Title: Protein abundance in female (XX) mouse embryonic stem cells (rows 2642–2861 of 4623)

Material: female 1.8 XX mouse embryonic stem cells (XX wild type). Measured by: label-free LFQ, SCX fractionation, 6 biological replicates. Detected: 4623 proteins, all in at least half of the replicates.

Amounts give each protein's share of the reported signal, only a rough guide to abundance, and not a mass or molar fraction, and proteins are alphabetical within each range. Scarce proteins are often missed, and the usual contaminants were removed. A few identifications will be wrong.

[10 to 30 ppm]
gene	accession
Abt1	Q9QYL7
Acad8	Q9D7B6
Acadvl	P50544
Aga	Q64191
Aldh3a2	P47740
Anapc1	P53995
Ankrd28	Q505D1
Ap1s1	P61967
Ap2s1	P62743
Arglu1	Q3UL36
Arhgef2	Q60875
Arih1	Q9Z1K5
Ark2n	Q8BH50
Arl2	Q9D0J4
Ascc3	E9PZJ8
Atad5	Q4QY64
Atl3	Q91YH5
Atp1a3	Q6PIC6
Atxn3	Q9CVD2
Aurka	P97477
B3glct	Q8BHT6
Bclaf3	A2AG58
Brk1	Q91VR8
Cadm1	Q8R5M8
Camsap3	Q80VC9
Cand2	Q6ZQ73
Ccdc97	Q9DBT3
Ccnb2	P30276
Ccnh	Q61458
Ccs	Q9WU84
Cdc26	Q99JP4
Chlsn	Q9CXL3
Chmp2a	Q9DB34
Cit	P49025
Coa3	Q9D2R6
Col1a1	P11087
Coprs	Q9CQ13
Cpne1	Q8C166
Cpox	P36552
Crbn	Q8C7D2
Crtap	Q9CYD3
Ctsz	Q9WUU7
Dhcr24	Q8VCH6
Dhtkd1	A2ATU0
Dmap1	Q9JI44
Dpm1	O70152
Ecd	Q9CS74
Ect2	Q07139
Efhd2	Q9D8Y0
Elmo1	Q8BPU7
Epb41l1	Q9Z2H5
Epn2	Q8CHU3
Ergic1	Q9DC16
Ezh1	P70351
F11r	O88792
Fancd2	Q80V62
Fnbp4	Q6ZQ03
Fnta	Q61239
Ftl1	P29391
Gatd3	Q9D172
Ggct	Q9D7X8
Gla	P51569
Gm6710	A2ART0
Golga5	Q9QYE6
Grpel2	O88396
Grwd1	Q810D6
Gsk3a	Q2NL51
Guk1	Q64520
H2ac20/Hist2h2aa1	Q64523
Haus5	Q9D786
Haus6	Q6NV99
Hjurp	Q6PG16
Hmgn5	Q9JL35
Hs1bp3	Q3TC93
Iah1	Q9DB29
Imp3	Q921Y2
Ina	P46660
IntS13	Q8QZV7
Irf2bp1	Q8R3Y8
Itsn1	Q9Z0R4
Jade3	Q6IE82
Jup	Q02257
Kdm3b	Q6ZPY7
Kdm4a	Q8BW72
Kdm6a	O70546
Kri1	Q8VDQ9
Lmo7	E9PYF4
Lrch4	Q921G6
Lss	Q8BLN5
Lzic	Q8K3C3
Maged1	Q9QYH6
Mapk3	Q63844
Max	P28574
Melk	Q61846
Mfn1	Q811U4
Mkln1	O89050
Mms19	Q9D071
Mpdu1	Q9R0Q9
Mrpl22	Q8BU88
Mrpl28	Q9D1B9
Mrpl44	Q9CY73
Mrps27	Q8BK72
Mrps34	Q9JIK9
Mrps5	Q99N87
Mtco2	P00405
Mtf2	Q02395
Mydgf	Q9CPT4
N4bp1	Q6A037
Ncbp2	Q9CQ49
Ncbp3	Q8BZR9
Ndufa12	Q7TMF3
Ndufa2	Q9CQ75
Ndufa6	Q9CQZ5
Ndufb5	Q9CQH3
Ndufc2	Q9CQ54
Ndufs5	Q99LY9
Ndufs7	Q9DC70
Nelfcd	Q922L6
Nfx1	B1AY10
Nkap	Q9D0F4
Nr0b1	Q61066
Nsun5	Q8K4F6
Nt5c2	Q3V1L4
Nucks1	Q80XU3
Oas1a	P11928
Osbpl1a	Q91XL9
P3h1	Q3V1T4
Parg	O88622
Parvb	Q9ES46
Peg3	Q3URU2
Pelo	Q80X73
Pgam5	Q8BX10
Phf23	Q8BSN5
Phf8	Q80TJ7
Pi4k2a	Q2TBE6
Pik3r4	Q8VD65
Pip4k2b	Q80XI4
Plod3	Q9R0E1
Pnkp	Q9JLV6
Polr3e	Q9CZT4
Pom121	Q8K3Z9
Por	P37040
Ppm1a	P49443
Ppm1f	Q8CGA0
Ppt1	O88531
Preb	Q9WUQ2
Prkdc	P97313
Prorsd1	Q9D820
Qtrt2	B8ZXI1
Rab3gap1	Q80UJ7
Rab4a	P56371
Rabep2	Q91WG2
Rabgap1	A2AWA9
Rad23a	P54726
Rap1a	P62835
Rbbp6	P97868
Rbm7	Q9CQT2
Reps1	O54916
Rex2	A2AWF2
Rexo2	Q9D8S4
Rexo4	Q6PAQ4
Rheb	Q921J2
Rmdn3	Q3UJU9
Rnf126	Q91YL2
Rnf40	Q3U319
Rnf7	Q9WTZ1
Rngtt	O55236
Rprd1a	Q8VDS4
Rsrc1	Q9DBU6
S100a13	P97352
Saal1	Q9D2C2
Scrib	Q80U72
Sec24b	Q80ZX0
Setd1a	E9PYH6
Sf3b5	Q923D4
Smg8	Q8VE18
Smyd5	Q3TYX3
Snap29	Q9ERB0
Snf8	Q9CZ28
Sntb2	Q61235
Snx4	Q91YJ2
Spc25	Q3UA16
Sptlc2	P97363
Srek1	Q8BZX4
Srp19	Q9D7A6
Ssr4	Q62186
Stag1	Q9D3E6
Stag2	O35638
Stk26	Q99JT2
Sun1	Q9D666
Taf9	Q8VI33
Tango6	Q8C3S2
Tcl1a	P56280
Timm10b	Q9WV96
Tle4/Tle1	Q62441
Tm9sf3	Q9ET30
Tmed7	D3YZZ5
Tmem209	Q8BRG8
Topbp1	Q6ZQF0
Tor1a	Q9ER39
Tsg101	Q61187
Tubg1/Tubg2	P83887
Tut1	Q8R3F9
Ublcp1	Q8BGR9
Ufc1	Q9CR09
Unc45a	Q99KD5
Usp26	Q99MX1
Usp36	B1AQJ2
Vamp7	P70280
Wdr33	Q8K4P0
Wdr4	Q9EP82
Wiz	O88286
Yars2	Q8BYL4
Zmat3	O54836
Znf219	Q6IQX8
Znf326	O88291
Znf428	Q8C1M2
Znf512	Q69Z99
Znf518b	B2RRE4
Zscan10	Q3URR7